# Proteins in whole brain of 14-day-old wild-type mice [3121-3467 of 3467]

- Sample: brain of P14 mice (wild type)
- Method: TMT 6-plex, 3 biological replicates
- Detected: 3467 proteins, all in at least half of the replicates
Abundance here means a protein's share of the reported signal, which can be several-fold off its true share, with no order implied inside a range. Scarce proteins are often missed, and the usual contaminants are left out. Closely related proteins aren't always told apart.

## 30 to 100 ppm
Alanine--tRNA ligase, mitochondrial (Aars2); ATP-binding cassette sub-family A member 2 (Abca2); Broad substrate specificity ATP-binding cassette transporter ABCG2 (Abcg2); Phosphatidylserine lipase ABHD16A (Abhd16a); Lysophosphatidic acid phosphatase type 6 (Acp6); Adenylate cyclase type 5 (Adcy5); Adipose-secreted signaling protein (Adissp); Activity-dependent neuroprotector homeobox protein (Adnp); 1-acyl-sn-glycerol-3-phosphate acyltransferase alpha (Agpat1); A-kinase anchor protein 10, mitochondrial (Akap10); RAC-beta serine/threonine-protein kinase (Akt2); AP-1 complex subunit sigma-1A (Ap1s1); AP-1 complex subunit sigma-2 (Ap1s2); DCC-interacting protein 13-beta (Appl2); Rho GTPase-activating protein 21 (Arhgap21); Rho GDP-dissociation inhibitor 2 (Arhgdib); Rho guanine nucleotide exchange factor 11 (Arhgef11); ADP-ribosylation factor-like protein 6 (Arl6); Armadillo repeat containing, X-linked 4 (Armcx4); Autophagy-related protein 9A (Atg9a); Atlastin-3 (Atl3); Renin receptor (Atp6ap2); BAG family molecular chaperone regulator 1 (Bag1).
BAG family molecular chaperone regulator 4 (Bag4); Pre-mRNA-splicing factor SPF27 (Bcas2); Bisphosphoglycerate mutase (Bpgm); Golgi-resident adenosine 3',5'-bisphosphate 3'-phosphatase (Bpnt2); C2 calcium-dependent domain-containing protein 4C (C2cd4c); C2 domain-containing protein 5 (C2cd5); Caveolae-associated protein 1 (Cavin1); 3-oxoacyl-[acyl-carrier-protein] reductase (Cbr4); CD81 antigen (Cd81); Cell division cycle 5-like protein (Cdc5l); Cyclin-dependent kinase inhibitor 1B (Cdkn1b); Ceramide synthase 1 (Cers1); Ceramide transfer protein (Cert1); Cilia- and flagella-associated protein 20 (Cfap20); Chromogranin-A (Chga); Probable cytosolic iron-sulfur protein assembly protein CIAO1 (Ciao1); Cap-specific mRNA (nucleoside-2'-O-)-methyltransferase 1 (Cmtr1); Metal transporter CNNM2 (Cnnm2); CCR4-NOT transcription complex subunit 11 (Cnot11); Collagen alpha-1(IV) chain (Col4a1); Coatomer subunit epsilon (Cope); COP9 signalosome complex subunit 8 (Cops8); Cytoplasmic polyadenylation element-binding protein 3 (Cpeb3).
Cytoplasmic polyadenylation element-binding protein 4 (Cpeb4); Copine-8 (Cpne8); Palmitoyl thioesterase CPT1C (Cpt1c); Rootletin (Crocc); CUB and Sushi multiple domains 2 (Csmd2); CBP80/20-dependent translation initiation factor (Ctif); Lysosomal protective protein (Ctsa); m7GpppX diphosphatase (Dcps); Dynactin subunit 5 (Dctn5); DDHD domain containing 1 (Ddhd1); DENN domain-containing protein 5B (Dennd5b/Dennd5a); Dihydroorotate dehydrogenase (quinone), mitochondrial (Dhodh); ATP-dependent RNA helicase DHX29 (Dhx29); ATP-dependent DNA/RNA helicase DHX36 (Dhx36/Dhx57); Dystrophin (Dmd); DnaJ homolog subfamily C member 2 (Dnajc2); Dolichol-phosphate mannosyltransferase subunit 1 (Dpm1); Dual specificity tyrosine-phosphorylation-regulated kinase 1B (Dyrk1b/Dyrk1a); Enoyl-CoA delta isomerase 1, mitochondrial (Eci1); Eukaryotic translation initiation factor 1b (Eif1b/Eif1); ELMO domain-containing protein 1 (Elmod1); Elongator complex protein 4 (Elp4); Epithelial membrane protein 2 (Emp2).
Endoplasmic reticulum-Golgi intermediate compartment protein 3 (Ergic3); ERO1-like protein alpha (Ero1a); Nuclease EXOG, mitochondrial (Exog); 40-kDa huntingtin-associated protein (F8a1); Soluble lamin-associated protein of 75 kDa (Fam169a); Protein FAM3C (Fam3c); F-box/LRR-repeat protein 2 (Fbxl2); Squalene synthase (Fdft1); Pre-mRNA 3'-end-processing factor FIP1 (Fip1l1); Peptidyl-prolyl cis-trans isomerase FKBP1B (Fkbp1b); Ferritin light chain 1 (Ftl1); Lysosomal alpha-glucosidase (Gaa); Gamma-aminobutyric acid receptor subunit beta-2 (Gabrb2); Gamma-aminobutyric acid receptor subunit gamma-2 (Gabrg2); UDP-glucose 4-epimerase (Gale); GTPase-activating Rap/Ran-GAP domain-like protein 3 (Garnl3); Golgi to ER traffic protein 4 homolog (Get4); Glutamine--fructose-6-phosphate aminotransferase [isomerizing] 1 (Gfpt1); Geranylgeranyl pyrophosphate synthase (Ggps1); GRB10-interacting GYF protein 1 (Gigyf1); Glycolipid transfer protein (Gltp); Gm20425; GMP reductase 1 (Gmpr).
Guanine nucleotide-binding protein G(olf) subunit alpha (Gnal); Guanine nucleotide-binding protein G(I)/G(S)/G(O) subunit gamma-4 (Gng4); G-protein coupled receptor 37-like 1 (Gpr37l1); Glutathione peroxidase 1 (Gpx1); Glutamate receptor ionotropic, kainate 3 (Grik3); Metabotropic glutamate receptor 1 (Grm1); Glycogenin-1 (Gyg1); Histone H1.2 (H1-2); Histone H2A type 1-H (H2ac12/Hist1h2af/H2ac25); Protein HID1 (Hid1); Hippocalcin-like protein 1 (Hpcal1); Estradiol 17-beta-dehydrogenase 11 (Hsd17b11); (3R)-3-hydroxyacyl-CoA dehydrogenase (Hsd17b8); Heat shock 70 kDa protein 1A (Hspa1a/Hspa1b); Isopentenyl-diphosphate Delta-isomerase 1 (Idi1); Ras GTPase-activating-like protein IQGAP2 (Iqgap2); Inositol-3-phosphate synthase 1 (Isyna1); Integral membrane protein 2B (Itm2b); Junctophilin-4 (Jph4); G protein-activated inward rectifier potassium channel 1 (Kcnj3); Kinase D-interacting substrate of 220 kDa (Kidins220); Laminin subunit alpha-4 (Lama4); La-related protein 6 (Larp6).
Delta(14)-sterol reductase LBR (Lbr); Legumain (Lgmn); Protein lin-7 homolog A (Lin7a); Leucyl-cystinyl aminopeptidase (Lnpep); Lysophosphatidylcholine acyltransferase 1 (Lpcat1); Protein LSM14 homolog A (Lsm14a); Protein LSM14 homolog B (Lsm14b); Acyl-protein thioesterase 1 (Lypla1); Mitogen-activated protein kinase kinase kinase 5 (Map3k5); MAP6 domain-containing protein 1 (Map6d1); Ensconsin (Map7); Methionine adenosyltransferase 2 subunit beta (Mat2b); Mapk-regulated corepressor-interacting protein 1 (Mcrip1); Magnesium-dependent phosphatase 1 (Mdp1); Mitochondrial intermediate peptidase (Mipep); E3 ubiquitin-protein ligase makorin-3 (Mkrn3); Mitochondrial inner membrane protein Mpv17 (Mpv17); Large ribosomal subunit protein uL1m (Mrpl1); Large ribosomal subunit protein uL15m (Mrpl15); Large ribosomal subunit protein uL29m (Mrpl47); Large ribosomal subunit protein mL49 (Mrpl49); Small ribosomal subunit protein uS2m (Mrps2); RNA-binding protein Musashi homolog 2 (Msi2/Msi1).
Phosphatidylinositol-3-phosphate phosphatase MTMR7 (Mtmr7); Myotubularin-related protein 9 (Mtmr9); 5-taurinomethyluridine-[tRNA] synthase subunit MTO1, mitochondrial (Mto1); Protein MTSS 2 (Mtss2/Mtss1); Diphosphomevalonate decarboxylase (Mvd); N-alpha-acetyltransferase 10 (Naa10); Nucleosome assembly protein 1-like 1 (Nap1l1); NCK-interacting protein with SH3 domain (Nckipsd); NADH dehydrogenase [ubiquinone] 1 alpha subcomplex subunit 6 (Ndufa6); Protein arginine methyltransferase NDUFAF7, mitochondrial (Ndufaf7); NADH dehydrogenase [ubiquinone] 1 beta subcomplex subunit 11, mitochondrial (Ndufb11); N-terminal EF-hand calcium-binding protein 2 (Necab2); Nischarin (Nisch); Deaminated glutathione amidase (Nit1); NPC intracellular cholesterol transporter 2 (Npc2); Sterol-4-alpha-carboxylate 3-dehydrogenase, decarboxylating (Nsdhl); 7-methylguanosine phosphate-specific 5'-nucleotidase (Nt5c3b); Nucleobindin-2 (Nucb2); Nuclear pore membrane glycoprotein 210 (Nup210); Nuclear RNA export factor 1 (Nxf1); Neuronal tyrosine-phosphorylated phosphoinositide-3-kinase adapter 2 (Nyap2); Oligodendrocyte-myelin glycoprotein (Omg); Oxysterol-binding protein-related protein 10 (Osbpl10).
Osteoclast-stimulating factor 1 (Ostf1); Polyadenylate-binding protein-interacting protein 1 (Paip1); Serine/threonine-protein kinase PAK 6 (Pak6); Peptidyl-glycine alpha-amidating monooxygenase (Pam); Protocadherin gamma-C5 (Pcdhgc5); Retinal rod rhodopsin-sensitive cGMP 3',5'-cyclic phosphodiesterase subunit delta (Pde6d); [Pyruvate dehydrogenase (acetyl-transferring)] kinase isozyme 3, mitochondrial (Pdk3); PDZ and LIM domain protein 5 (Pdlim5); 3-phosphoinositide-dependent protein kinase 1 (Pdpk1); Sister chromatid cohesion protein PDS5 homolog B (Pds5b); Proenkephalin-B (Pdyn); Peroxisomal targeting signal 1 receptor (Pex5); Phosphoacetylglucosamine mutase (Pgm3); PHD finger-like domain-containing protein 5A (Phf5a); Peptidyl-prolyl cis-trans isomerase NIMA-interacting 4 (Pin4); Phosphatidylinositol 5-phosphate 4-kinase type-2 alpha (Pip4k2a); PITH domain-containing protein 1 (Pithd1); Serine/threonine-protein kinase N1 (Pkn1); Putative phospholipase B-like 2 (Plbd2); Protein phosphatase 1 regulatory subunit 12B (Ppp1r12b); Protein phosphatase 1 regulatory subunit 12C (Ppp1r12c); Protein phosphatase 1 regulatory subunit 14C (Ppp1r14c); 5'-AMP-activated protein kinase subunit gamma-2 (Prkag2).
U4/U6 small nuclear ribonucleoprotein Prp3 (Prpf3); Proline-rich transmembrane protein 1 (Prrt1); Proteasome assembly chaperone 1 (Psmg1); Protein tyrosine phosphatase type IVA 2 (Ptp4a2/Ptp4a1); Receptor-type tyrosine-protein phosphatase alpha (Ptpra); Receptor-type tyrosine-protein phosphatase kappa (Ptprk); Ras-related protein Rab-23 (Rab23); Ran-binding protein 6 (Ranbp6); Serine hydrolase RBBP9 (Rbbp9); Pre-mRNA-splicing factor RBM22 (Rbm22); RNA-binding protein 8A (Rbm8a); Riboflavin kinase (Rfk); Regulator of G-protein signaling 20 (Rgs20); Regulator of G-protein signaling 7 (Rgs7); 2-iminobutanoate/2-iminopropanoate deaminase (Rida); E3 ubiquitin-protein ligase BRE1B (Rnf40); Small ribosomal subunit protein uS19 (Rps15); Reticulon-4 receptor-like 2 (Rtn4rl2); Sphingosine 1-phosphate receptor 1 (S1pr1); Secernin-3 (Scrn3); Protein SEC13 homolog (Sec13); Nucleoporin SEH1 (Seh1l); Small G protein signaling modulator 1 (Sgsm1).
Signal-induced proliferation-associated 1-like protein 2 (Sipa1l2); NAD-dependent protein deacylase sirtuin-5, mitochondrial (Sirt5); Probable proton-coupled zinc antiporter SLC30A3 (Slc30a3); Sodium-dependent proline transporter (Slc6a7); Large neutral amino acids transporter small subunit 1 (Slc7a5); Sodium/hydrogen exchanger 6 (Slc9a6); Structural maintenance of chromosomes flexible hinge domain-containing protein 1 (Smchd1); Protein-lysine N-trimethyltransferase SMYD5 (Smyd5); U5 small nuclear ribonucleoprotein 40 kDa protein (Snrnp40); Small nuclear ribonucleoprotein Sm D3 (Snrpd3); Sorting nexin-25 (Snx25); Splicing regulatory glutamine/lysine-rich protein 1 (Srek1); Serine/arginine repetitive matrix protein 1 (Srrm1); Calcium-responsive transactivator (Ss18l1); Translocon-associated protein subunit gamma (Ssr3); Serine/threonine-protein kinase 25 (Stk25/Stk26); Syntaxin-8 (Stx8); Surfeit locus protein 4 (Surf4); Synaptojanin-2-binding protein (Synj2bp); TAF15 RNA polymerase II, TATA box binding protein (TBP)-associated factor (Taf15); TBC1 domain family member 10A (Tbc1d10a); Tudor and KH domain-containing protein (Tdrkh); Teneurin-2 (Tenm2).
Threonine synthase-like 1 (Thnsl1); Delta(14)-sterol reductase TM7SF2 (Tm7sf2); Transmembrane 9 superfamily member 3 (Tm9sf3); Target of Myb1 membrane trafficking protein (Tom1); Mitochondrial import receptor subunit TOM20 homolog (Tomm20); Trafficking protein particle complex subunit 4 (Trappc4); Multifunctional methyltransferase subunit TRM112-like protein (Trmt112); E3 ubiquitin-protein ligase TTC3 (Ttc3); Terminal uridylyltransferase 7 (Tut7); Ubiquitin-like modifier-activating enzyme 6 (Uba6); Ubiquitin-associated protein 2 (Ubap2); Ubiquitin-conjugating enzyme E2 A (Ube2a); Ubiquitin-conjugating enzyme E2 D1 (Ube2d1); Ubiquitin conjugation factor E4 A (Ube4a); Cytochrome b-c1 complex subunit 9 (Uqcr10); Uroporphyrinogen-III synthase (Uros); Valine--tRNA ligase, mitochondrial (Vars2); Vezatin (Vezt); Vitamin K epoxide reductase complex subunit 1-like protein 1 (Vkorc1l1); Protein KIBRA (Wwc1); Exportin-T (Xpot); Y-box-binding protein 3 (Ybx3); Palmitoyltransferase ZDHHC17 (Zdhhc17).
Zinc finger matrin-type protein 2 (Zmat2); E3 ubiquitin-protein ligase ZNF598 (Znf598); Protein zyg-11 homolog B (Zyg11b).

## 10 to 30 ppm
Serine/threonine-protein phosphatase 6 regulatory ankyrin repeat subunit A (Ankrd28); Anoctamin-8 (Ano8); Annexin A4 (Anxa4); AP-3 complex subunit mu-1 (Ap3m1); Arfaptin-1 (Arfip1); Rho GTPase-activating protein 33 (Arhgap33); ADP-ribosylation factor-like protein 2 (Arl2); Actin-related protein 2/3 complex subunit 1B (Arpc1b).
V-type proton ATPase subunit S1 (Atp6ap1); Serine/threonine-protein kinase MRCK alpha (Cdc42bpa); CDKN2A-interacting protein (Cdkn2aip); Cilia- and flagella-associated protein 418 (Cfap418); COMM domain-containing protein 7 (Commd7); Catechol O-methyltransferase domain-containing protein 1 (Comtd1); Coronin-2A (Coro2a); Beta-crystallin B1 (Crybb1).
CTTNBP2 N-terminal-like protein (Cttnbp2nl); Homeobox protein cut-like (Cux1); DNA fragmentation factor subunit alpha (Dffa); Dipeptidyl peptidase 8 (Dpp8); Probable E3 ubiquitin-protein ligase DTX3 (Dtx3); Elongation factor-like GTPase 1 (Efl1); Protein EFR3 homolog B (Efr3b); Egl nine homolog 1 (Egln1).
Eukaryotic translation initiation factor 6 (Eif6); ER membrane protein complex subunit 3 (Emc3); ER membrane protein complex subunit 6 (Emc6); F-box only protein 2 (Fbxo2); F-box only protein 22 (Fbxo22); FERRY endosomal RAB5 effector complex subunit 3 (Ferry3); Guided entry of tail-anchored proteins factor 1 (Get1); Glutaredoxin-related protein 5, mitochondrial (Glrx5).
Insulin-like growth factor-binding protein 7 (Igfbp7); Isochorismatase domain-containing protein 1 (Isoc1); Janus kinase and microtubule-interacting protein 1 (Jakmip1); E3 ubiquitin-protein ligase KCMF1 (Kcmf1); Dyslexia-associated protein KIAA0319-like protein (Kiaa0319l); Laminin subunit beta-1 (Lamb1); Leucine-rich repeat-containing protein 4C (Lrrc4c); Latexin (Lxn).
Malonyl-CoA-acyl carrier protein transacylase, mitochondrial (Mcat); NAD-dependent malic enzyme, mitochondrial (Me2); Large ribosomal subunit protein bL28m (Mrpl28); Large ribosomal subunit protein mL39 (Mrpl39); Large ribosomal subunit protein mL44 (Mrpl44); Mitochondrial fission regulator 1-like (Mtfr1l); Myotrophin (Mtpn); Myosin-11 (Myh11).
N-acylneuraminate-9-phosphatase (Nanp); Neurocalcin-delta (Ncald); Protein NDRG1 (Ndrg1); Protein NipSnap homolog 3B (Nipsnap3b); NEDD8 ultimate buster 1 (Nub1); Nuclear pore complex protein Nup54 (Nup54); Inositol polyphosphate 5-phosphatase OCRL (Ocrl); Protein OS-9 (Os9).
Oxysterol-binding protein-related protein 6 (Osbpl6); Palmdelphin (Palmd); [Pyruvate dehydrogenase (acetyl-transferring)] kinase isozyme 1, mitochondrial (Pdk1); E3 ubiquitin-protein ligase Praja-2 (Pja2); Serine/threonine-protein phosphatase 2A 56 kDa regulatory subunit beta isoform (Ppp2r5b); Serine/threonine-protein phosphatase 4 regulatory subunit 2 (Ppp4r2); Guanine nucleotide-exchange factor SEC12 (Preb); Mitochondrial protein C2orf69 homolog (Q9D9H8).
Ran-binding protein 9 (Ranbp9); Histone-binding protein RBBP7 (Rbbp7); Regulator of chromosome condensation (Rcc1); Reticulophagy regulator 3 (Retreg3); Regulator of G-protein signaling 10 (Rgs10); RUN domain-containing protein 3A (Rundc3a); Signal peptidase complex catalytic subunit SEC11C (Sec11c); Signal recognition particle 14 kDa protein (Srp14).
DNA repair protein SWI5 homolog (Swi5); Synaptotagmin-11 (Syt11); TBC1 domain family member 22A (Tbc1d22a); TBC domain-containing protein kinase-like protein (Tbck); Tudor domain-containing protein 3 (Tdrd3); Protein THEM6 (Them6); Mitochondrial import inner membrane translocase subunit Tim29 (Timm29); Transmembrane protein 126A (Tmem126a).
Tumor protein p63-regulated gene 1-like protein (Tprg1l); Trafficking protein particle complex subunit 2 (Trappc2); Ubiquitin carboxyl-terminal hydrolase 12 (Usp12/Usp46); Ubiquitin carboxyl-terminal hydrolase 32 (Usp32); Ubiquitin carboxyl-terminal hydrolase 43 (Usp43); Vacuolar protein sorting-associated protein 4B (Vps4b); Protein YIPF5 (Yipf5); Palmitoyltransferase ZDHHC5 (Zdhhc5).

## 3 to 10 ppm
Dynein light chain roadblock-type 1 (Dynlrb1); Peptidyl-tRNA hydrolase 2, mitochondrial (Ptrh2); Fructose-2,6-bisphosphatase TIGAR (Tigar).